Title: Gallus gallus LOC100859302 (TFIIS N-terminal domain-containing protein) [A0A3Q2U797]

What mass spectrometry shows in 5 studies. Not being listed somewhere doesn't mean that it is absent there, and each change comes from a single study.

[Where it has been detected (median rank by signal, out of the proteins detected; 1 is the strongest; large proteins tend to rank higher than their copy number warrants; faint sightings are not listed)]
  bursa of Fabricius (Gallus gallus with Reticuloendotheliosis virus) | no. 1900 of 5600 (1 study)
  midbrain | no. 2700 of 5800 (1 study)
  chondrogenic micromass culture | no. 3300 of 5900 (1 study)

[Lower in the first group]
  day 15 vs day 1 of chondrogenic culture, in chondrogenic micromass cultures from chicken embryonic limb bud chondroprogenitor cells: 2.1× (n=3)

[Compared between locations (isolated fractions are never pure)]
  migrasomes (collagen) vs cell body, in Gallus gallus embryo cells: 2× lower (n=3)

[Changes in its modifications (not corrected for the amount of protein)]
  S338 phosphorylation (A0A3Q2U797): 4 h incubation at 37.8 °C vs diapause, in chicken embryos (blastoderm): 1.6× higher (n=3)